NADPH--cytochrome P450 reductase (EOG090X027R), Daphnia magna

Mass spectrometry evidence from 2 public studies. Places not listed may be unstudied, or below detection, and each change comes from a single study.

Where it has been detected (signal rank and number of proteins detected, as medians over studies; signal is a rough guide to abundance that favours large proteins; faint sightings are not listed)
gut	rank 910 of 5000 (1 study)
whole organism	rank 1000 of 2300 (1 study)
whole body	rank 1500 of 4400 (1 study)